== SGCD – Delta-sarcoglycan in Homo sapiens ==

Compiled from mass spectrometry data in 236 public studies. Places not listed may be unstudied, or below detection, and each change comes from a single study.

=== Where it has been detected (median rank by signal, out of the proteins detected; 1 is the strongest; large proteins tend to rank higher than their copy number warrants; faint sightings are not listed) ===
- thoracic aorta | rank 490 of 6800 (1 study)
- interventricular septum | rank 480 of 5400 (1 study)
- right atrial appendage | rank 440 of 3900 (1 study)
- heart | rank 390 of 2800 (5 studies, 300 to 1100)
- left ventricle | rank 580 of 5000 (5 studies, 440 to 780)
- left atrium | rank 610 of 5300 (1 study)
- muscle-tendon tissue | rank 480 of 3000 (1 study)
- trigeminal ganglion | rank 450 of 2300 (1 study)
- right atrium | rank 690 of 5200 (2 studies, 530 to 850)
- synovial fibroblasts | rank 740 of 6000 (1 study)
- myocardium | rank 590 of 2800 (1 study)
- aortic valve | rank 720 of 3800 (1 study)
- left ventricle myocardium | rank 610 of 2700 (2 studies, 520 to 700)
- peripheral nerve | rank 250 of 450 (1 study)
- iris | rank 650 of 2800 (1 study)
- heart left ventricle | rank 700 of 3100 (5 studies, 480 to 1000)
- left atrial appendage | rank 630 of 2200 (1 study)
- right ventricle myocardium | rank 710 of 2600 (1 study)
- occipital artery | rank 900 of 4200 (1 study)
- colon submucosa/wall | rank 780 of 3000 (1 study)
- femoral artery | rank 860 of 3600 (1 study)
- soleus muscle | rank 1000 of 4700 (2 studies, 560 to 1400)
- infrarenal aorta | rank 750 of 2300 (1 study)
- fibroblastic foci | rank 700 of 2000 (2 studies, 630 to 770)
- HFFF2 cells | rank 1300 of 6700 (1 study)
- mitral valve | rank 870 of 3000 (1 study)
- skeletal muscle | rank 750 of 2100 (16 studies, middle half 610 to 910)
- bone marrow mesenchymal stromal cells | rank 1100 of 4800 (2 studies, 1100 to 1200)
- temporal artery | rank 1100 of 4200 (1 study)
- meibomian gland carcinoma cells | rank 1000 of 3800 (1 study)
- gingival fibroblasts (Homo sapiens with Human alphaherpesvirus 1) | rank 1300 of 5200 (1 study)
- skeletal muscle fibers | rank 810 of 2200 (7 studies, 450 to 1300)
- dermal fibroblasts | rank 1300 of 5700 (9 studies, middle half 810 to 1700)
- adrenal gland | rank 1500 of 6900 (2 studies, 1200 to 1700)
- fibroblasts | rank 1400 of 5700 (6 studies, 640 to 4800)
- midbrain organoids | rank 1400 of 6300 (1 study)
- myotubes | rank 1100 of 3700 (2 studies, 750 to 1500)
- uterosacral ligament | rank 560 of 870 (1 study)
- foreskin fibroblasts | rank 1700 of 7200 (1 study)
- carotid atherosclerotic plaque | rank 1100 of 3000 (2 studies, 780 to 1400)
- testis | rank 1600 of 5700 (1 study)
- HFFF-TERT fibroblasts (Homo sapiens with Human betaherpesvirus 5) | rank 1800 of 7000 (2 studies, 1300 to 2200)
- synovial membrane | rank 1800 of 7000 (1 study)
- appendix | rank 960 of 2000 (1 study)
- urinary bladder | rank 1400 of 4600 (1 study)
- melanoma tumor | rank 1100 of 2700 (1 study)
- subcutaneous adipose tissue | rank 1400 of 3900 (3 studies, 810 to 1600)
- skin fibroblasts | rank 1300 of 3800 (7 studies, 340 to 1800)
- articular chondrocytes | rank 1900 of 7200 (1 study)
- meninges | rank 1200 of 3100 (1 study)
- type 1 skeletal muscle fibers | rank 980 of 1900 (1 study)
- pancreatic tumor stroma | rank 1000 of 1900 (1 study)
- carotid artery | rank 1100 of 2200 (1 study)
- bile duct | rank 1600 of 4600 (1 study)
- stem cell-derived cardiomyocyte aggregates | rank 1500 of 4000 (1 study)
- anus | rank 1200 of 2600 (1 study)
- gastric tumor stroma | rank 950 of 1500 (1 study)
- hepatic stellate cells | rank 1900 of 6400 (1 study)
- seminal vesicle | rank 1000 of 1800 (1 study)
- fibroblasts (Homo sapiens with Human betaherpesvirus 5) | rank 2000 of 6900 (1 study)
- type 2 skeletal muscle fibers | rank 1100 of 1900 (1 study)
- RD cells | rank 2200 of 7700 (2 studies, 2000 to 2300)
- lung | rank 1800 of 4600 (6 studies, 1100 to 6500)
- A549 cells (Homo sapiens with Influenza A virus) | rank 2400 of 8600 (1 study)
- myoblasts (Homo sapiens with Zika virus) | rank 1500 of 3300 (1 study)
- colon | rank 1800 of 4400 (5 studies, 690 to 2600)
- pancreatic stroma | rank 2000 of 5300 (1 study)
- visceral adipose tissue | rank 1300 of 2400 (2 studies, 1200 to 1400)
- iPSC-derived cardioids | rank 1900 of 4600 (1 study)
- mural thrombus | rank 1200 of 1700 (1 study)
- alveolar type 2 epithelial cells | rank 1400 of 2600 (1 study)
- OMM2.3 cells | rank 1600 of 3300 (1 study)
- thyroid | rank 1300 of 2200 (1 study)
- myoblasts | rank 1700 of 3400 (1 study)
- MO3.13 cells | rank 1400 of 2400 (2 studies, 670 to 2100)
- osteoblasts | rank 2400 of 7100 (1 study)
- bone marrow mesenchymal stem cells | rank 2200 of 5500 (2 studies, 1800 to 2500)
- tumor | rank 2300 of 6200 (1 study)
- HFF-1 cells | rank 2200 of 5400 (3 studies, 1100 to 2300)
- osteosarcoma cells | rank 2500 of 7100 (1 study)
- RH36 cells | rank 1900 of 4300 (1 study)
- cultured adipocytes | rank 2400 of 6000 (1 study)
- mesenchymal stem cells | rank 2500 of 6800 (3 studies, 620 to 2900)
- olfactory mucosa | rank 1800 of 3300 (1 study)
- mesangial cells | rank 2600 of 6800 (1 study)
- breast | rank 2200 of 5000 (2 studies, 1800 to 2700)
- HSMM-C3 cells | rank 2000 of 4100 (1 study)
- HFFF-TERT fibroblasts | rank 2700 of 6900 (2 studies, 2300 to 3100)
- HFFF-TERT fibroblasts (Homo sapiens with human cytomegalovirus) | rank 2500 of 5800 (1 study)
- HFFF-TERT fibroblasts (Homo sapiens with Vaccinia virus) | rank 2700 of 6900 (2 studies, 2500 to 3000)
- ovary | rank 1600 of 2300 (1 study)
- lung tumor | rank 2500 of 5900 (2 studies, 2500 to 2600)
- colon mucosa | rank 2300 of 4600 (2 studies, 2100 to 2400)
- colorectal tumor | rank 3400 of 10000 (1 study)
- IMR-90 cells | rank 3000 of 7500 (1 study)
- breast tumor | rank 2700 of 5800 (2 studies, 1900 to 3400)
- skin | rank 2500 of 5000 (4 studies, 1800 to 3100)
- cartilage chondrocytes | rank 2000 of 3100 (1 study)
- spleen | rank 2000 of 3200 (1 study)
- liver | rank 2600 of 5500 (4 studies, 1900 to 3900)
- prefrontal cortex | rank 3300 of 8500 (1 study)
- SK-MEL-28 cells | rank 3800 of 11000 (1 study)
- MRC-5 cells | rank 2800 of 5900 (1 study)
- dental pulp stem cells | rank 2400 of 4400 (1 study)
- exocrine pancreas parenchyma | rank 2900 of 5900 (1 study)
- kidney organoids | rank 2500 of 4200 (1 study)
- MRC-5 cells (Homo sapiens with Simian adenovirus Y25 with Severe acute respiratory syndrome coronavirus 2) | rank 2900 of 5900 (1 study)
- pancreatic tumor | rank 3500 of 8200 (2 studies, 2600 to 4400)
- pancreatic neuroendocrine neoplasm | rank 3300 of 7000 (1 study)
- MEL202 R625G-DEG cells | rank 3600 of 7900 (1 study)
- melanoma | rank 3500 of 7300 (3 studies, 2700 to 4300)
- transplanted colon organoids | rank 3300 of 6700 (1 study)
- pheochromocytoma cells | rank 2500 of 3600 (1 study)
- Hs 578T cells | rank 3200 of 5800 (1 study)
- cerebral cortex | rank 3300 of 6200 (2 studies, 3200 to 3400)
- Huh7 cells | rank 4400 of 11000 (1 study)
- HFF-1 cells (Homo sapiens with Human betaherpesvirus 5) | rank 3000 of 5100 (1 study)
- kidney | rank 3300 of 5400 (2 studies, 3100 to 3400)
- kidney tubules | rank 3100 of 5000 (1 study)
- oral squamous cell carcinoma | rank 3100 of 4600 (1 study)
- kidney cortex | rank 3700 of 6200 (1 study)
- ovarian tumor | rank 4000 of 7300 (3 studies, 3900 to 4700)
- metastatic pancreatic ductal adenocarcinoma tumor | rank 4000 of 7000 (1 study)
- fibroblasts (Homo sapiens with Murine respirovirus) | rank 4100 of 7300 (1 study)
- SK-MEL-2 cells | rank 4000 of 6600 (1 study)
- CA1 region of hippocampus | rank 3600 of 5300 (1 study)
- medulloblastoma | rank 4400 of 7700 (2 studies, 3700 to 5000)
- kidney tubulointerstitium | rank 4200 of 6800 (1 study)
- A549 cells | rank 4600 of 8100 (7 studies, 3600 to 6300)
- WM239A cells | rank 4300 of 7200 (1 study)
- cardiac organoids | rank 4200 of 6600 (1 study)
- 1BR3-hTERT cells | rank 4400 of 7400 (1 study)
- jejunal mucosa | rank 4100 of 6400 (1 study)
- giant cell tumor of bone cells | rank 4400 of 7000 (1 study)
- SH-SY5Y cells | rank 4800 of 8400 (1 study)
- retinal pigment epithelium | rank 4600 of 7100 (1 study)
- iPSC-derived retinal pigment epithelium | rank 4800 of 7600 (1 study)
- medulloblastoma tumor | rank 5100 of 8300 (1 study)
- TT cells | rank 5100 of 8100 (1 study)
- head and neck squamous cell carcinoma tumor | rank 5600 of 9200 (1 study)
- Merkel cell carcinoma xenograft tumor (Homo sapiens with Mus musculus) | rank 7300 of 11000 (1 study)

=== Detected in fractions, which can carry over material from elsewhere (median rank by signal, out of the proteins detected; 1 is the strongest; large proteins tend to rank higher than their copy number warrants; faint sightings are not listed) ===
- metastatic melanoma tissue, extracellular vesicles | rank 200 of 6000 (1 study)
- carotid atherosclerotic plaque, extracellular vesicles | rank 230 of 980 (2 studies, 220 to 250)
- aortic valve, extracellular vesicles | rank 230 of 900 (1 study)
- foreskin fibroblasts, nucleus | rank 590 of 4500 (1 study)
- dermal fibroblasts, extracellular matrix | rank 340 of 1400 (1 study)
- fibroblasts, mitochondria | rank 480 of 2300 (1 study)
- fibroblasts, mitochondria-enriched membranes | rank 610 of 3100 (1 study)
- A549 cells, early endosomes (Homo sapiens with Influenza A virus) | rank 990 of 7400 (1 study)
- MRC-5 cells, membranes | rank 740 of 2800 (1 study)
- myoblasts, membranes | rank 860 of 3000 (1 study)
- A549 cells, late endosomes (Homo sapiens with Influenza A virus) | rank 1500 of 7200 (1 study)
- cerebral cortex, microvessels | rank 1500 of 6100 (1 study)

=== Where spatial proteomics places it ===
- plasma membrane | MRC-5 cells, HFFF2 cells, fibroblasts, SGBS adipocytes

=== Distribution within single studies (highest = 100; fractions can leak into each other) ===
- skin cancer cell lines 100, central nervous system cancer cell lines 41, pleura cancer cell lines 37, thyroid cancer cells 16, down to ovary cancer cell lines 8
- hepatic stellate cells 100
- foreskin fibroblasts 100, embryoid bodies 6, induced pluripotent stem cells 5
- foreskin fibroblasts 100, embryoid bodies 16, embryonic stem cells 14
- SK-MEL-3 cells 100, RPMI-7951 cells 48, SH-4 cells 35, SK-MEL-1 cells 26, down to A375 cells 4
- fibroblastic foci 100, mature scar 41, lung alveoli 23
- adipocytes 100, white adipose tissue 77, stromal vascular fraction 41
- GIN31 cells 100
- GIN31 cells membranes 100

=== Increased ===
- cisplatin vs dimethylformamide vehicle, in human A549 lung carcinoma cells: 1.6x (n=5)
- adipogenic differentiation (14 days) vs undifferentiated, in human bone marrow-derived mesenchymal stromal cells expanded in culture: 3x (n=5)
- cerebral amyloid angiopathy vs non-demented controls (Braak 0-3), in frontal cortex tissue homogenates from human donors: 1.5x (n=5)
- replicative senescent vs proliferative, in NP-40-insoluble fraction of human IMR90 lung fibroblasts: 1.8x (n=4)
- replicative senescent vs proliferative, in NP-40-soluble fraction of human IMR90 lung fibroblasts: 1.9x (n=4)
- replicative senescent vs proliferative, both ATP-supplemented, in NP-40-soluble fraction of human IMR90 lung fibroblasts: 2x (n=4)
- replicative senescent vs proliferative, in total lysate of human IMR90 lung fibroblasts: 2x (n=4)
- Inflachromene (5 days) vs untreated, in proliferative early-passage human IMR90 lung fibroblasts: 3x (n=3)
- DMAG-17 (3 days) vs untreated, in proliferative early-passage human IMR90 lung fibroblasts: 1.9x (n=3)
- serum starvation (0.01% FBS, 1 day) vs complete medium, in proliferative early-passage human IMR90 lung fibroblasts: 2.7x (n=3)
- replicative senescence vs proliferative, in human IMR90 lung fibroblasts: 1.5x (n=4)
- differentiation day 3 (72 h) vs proliferating myoblasts (day -1), in immortalized human KM155C25 skeletal muscle satellite cells: 1.6x (n=3)
- differentiation day 4 (96 h) vs proliferating myoblasts (day -1), in immortalized human KM155C25 skeletal muscle satellite cells: 2.4x (n=3)
- alcohol-related cirrhosis vs healthy liver, in RIPA-soluble protein fraction of human liver tissue: quantified only in Cirrhosis (n=11)
- PMA (96 h) vs untreated, in human MO3.13 oligodendroglial cell line: 2.4x (n=3)
- PMA vs untreated, in human MO3.13 oligodendroglial cell line: 2.5x (n=3)
- day 10 vs day 1 of differentiation, with IGF1, in primary human myotubes differentiated in culture from skeletal muscle myoblasts in serum-free medium: 1.5x (n=4)
- 2 days after wounding vs 1 day after wounding, in full-thickness skin biopsies from leg wounds of healthy older adults: 1.4x (n=14)
- aging vs control, in human WI-38 fibroblast cells: 2.9x

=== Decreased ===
- gefitinib (48 h) vs untreated, both with control siRNA, in human A431 epidermoid carcinoma cells: 1.4x (n=3)
- adrenocortical tumour vs normal adrenal tissue, in adrenal gland tissue from children: 3.9x (n=32)
- development group (neonates and infants) vs children and adults, in brain microvessels isolated from post-mortem human cortex: 2x (n=10)
- colorectal cancer tumor vs adjacent normal tissue, in colon tissue from colorectal cancer patients: 2.2x (n=45)
- rosiglitazone vs solvent control, in adipocytes differentiated in culture from stromal vascular fraction cells of human subcutaneous adipose tissue: 1.8x (n=7)
- HCMV infection (48 h) vs mock, in wild-type cells, in human HFF-1 foreskin fibroblasts: 1.9x (n=4)
- HCMV infection (72 h) vs mock, in wild-type cells, in human HFF-1 foreskin fibroblasts: 3.8x (n=4)
- HCMV infection (48 h) vs mock, in ZAP knockout cells, in human HFF-1 foreskin fibroblasts: 2x (n=4)
- HCMV infection (72 h) vs mock, in ZAP knockout cells, in human HFF-1 foreskin fibroblasts: 3.2x (n=4)
- iPSC 201B7 vs parental dermal fibroblasts, in human induced pluripotent stem cells 201B7 vs human dermal fibroblasts HDF1388 in culture: quantified only in Fibroblasts (n=3)
- aneurysm tissue without thrombus vs control aorta, in infrarenal abdominal aorta tissue from human adults: 12x (n=5)
- PUM2 siRNA vs non-targeting siRNA, in human KGN granulosa tumor cells: 1.7x (n=3)
- day 34 vs day 22 of differentiation, in kidney organoids differentiated from human induced pluripotent stem cells: 5.5x (n=3)
- hepatocellular carcinoma tumor vs adjacent non-tumor tissue, in liver tissue from patients with hepatocellular carcinoma: 1.7x (n=124)
- lung tumor vs normal tumor-adjacent tissue, in lung tissue of non-small cell lung cancer patients: 1.9x (n=25)
- large cell carcinoma vs adenocarcinoma, in early-stage non-small cell lung cancer tumours: 1.4x (n=22)
- large cell neuroendocrine carcinoma vs adenocarcinoma, in early-stage non-small cell lung cancer tumours: 1.4x (n=10)
- compound T (48 h) vs DMSO, in human NCI-H660 cells: 1.5x (n=3)
- STAU1 knockdown vs control, in human RD embryonal rhabdomyosarcoma cells: 2.3x (n=3)
- 12 h after enzymatic dissociation vs undissociated monolayer, in human induced pluripotent stem cell-derived retinal pigment epithelium monolayers: 1.8x (n=3)
- 48 h after enzymatic dissociation vs undissociated monolayer, in human induced pluripotent stem cell-derived retinal pigment epithelium monolayers: 2.2x (n=3)
- 10 µM TBBPA vs DMSO (4 days), in in vitro differentiated human SGBS adipocytes: 1.5x (n=4)
- rosiglitazone vs DMSO (8 days), in in vitro differentiated human SGBS adipocytes: 1.7x (n=3)
- 10 µM TCBPS vs DMSO (8 days), in in vitro differentiated human SGBS adipocytes: 1.8x (n=4)
- differentiation for 10 days vs undifferentiated, wild type, in human SH-SY5Y neuroblastoma cells: 2.6x (n=3)
- etoposide-resistant WERI-ETOR vs parental WERI-RB1, in human WERI-RB1 retinoblastoma cells: quantified only in WERI-RB1 (n=5)

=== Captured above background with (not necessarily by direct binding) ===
- HA-calnexin pull-down vs HA tag alone, mock-infected, in anti-HA pull-downs from human A549 cells constitutively expressing HA-tagged proteins: quantified only in CNX mock (n=4)
- anti-PD-L1 proximity biotinylation pull-down vs IgG1 isotype control, in streptavidin pull-downs of surface proximity-biotinylated proteins from human BLM melanoma cells: quantified only in anti-PD-L1 (n=3)
- extracellular vesicles vs conditioned medium, in extracellular vesicles from primary human dermal fibroblasts cultured in serum-free medium vs conditioned medium of primary human dermal fibroblasts cultured in serum-free medium: quantified only in DF vesicles (n=3)

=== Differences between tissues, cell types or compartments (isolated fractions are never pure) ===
- primary adipocytes vs stromal vascular fraction, in Homo sapiens: 2.4x higher (n=7)
- density fraction 7 (mitochondria-enriched EVs) vs fraction 4 (endo-lysosomal-enriched EVs), in extracellular vesicles isolated by density gradient from postmortem brain tissue of individuals with Alzheimer's disease: 2.1x lower (n=8)
- isolated cerebral vessels vs bulk cortical tissue, in cortical brain tissue of healthy adult humans: 5x higher (n=4)
- fibroblastic focus vs adjacent alveoli, in Homo sapiens: 4.2x higher (n=6)
- fibroblasts vs iPSCs, in Homo sapiens: 15x higher (n=3)
- foreskin fibroblasts vs H9 embryonic stem cells, in Homo sapiens: 7.2x higher (n=3)
- nuclear vs cytoplasmic fraction, mock-infected, in Homo sapiens foreskin fibroblasts: 13x higher (n=3)
- hepatic stellate cells vs hepatocytes, in Homo sapiens: quantified only in Stellate cells (n=3)
- stroma vs tumor epithelium, in Homo sapiens: 7x higher (n=15)
- fibroblast-like synoviocytes vs mesenchymal stromal cells, in Homo sapiens: 1.6x higher (n=5)
- visceral vs subcutaneous adipose tissue, in Homo sapiens: 2.4x lower (n=32)
- whole adipose tissue vs stromal vascular fraction, in Homo sapiens: 1.9x higher (n=7)

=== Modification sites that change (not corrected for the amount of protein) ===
- T12 phosphorylation (Q92629): 2 µM rosiglitazone vs solvent control, in differentiated human SGBS adipocytes at day 12: 4.3x lower (n=4)
- T12 phosphorylation (Q92629): differentiated adipocytes (solvent) vs preadipocytes, in differentiated human SGBS adipocytes at day 12 vs human SGBS preadipocytes: 9.7x higher (n=4)